Tsp42Ef (Tetraspanin) in Drosophila melanogaster

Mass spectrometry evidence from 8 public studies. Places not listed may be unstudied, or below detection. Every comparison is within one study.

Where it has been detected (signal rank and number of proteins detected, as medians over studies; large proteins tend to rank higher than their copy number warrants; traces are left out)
larva: #1600 of 5100 (2 studies, 950 to 2200)
prepupa: #3300 of 6900 (1 study)
head: #2900 of 5300 (3 studies, 2000 to 3000)
testis: #3700 of 5700 (1 study)

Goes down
P. entomophila infection (16 h) vs uninfected — dissected guts of adult male Drosophila melanogaster — 1.8-fold (n=5)
P. entomophila infection (16 h) vs uninfected — dissected guts of adult female Drosophila melanogaster — 1.9-fold (n=5)

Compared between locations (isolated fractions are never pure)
jump muscle vs flight muscle — Drosophila melanogaster — 1.8-fold higher (n=2)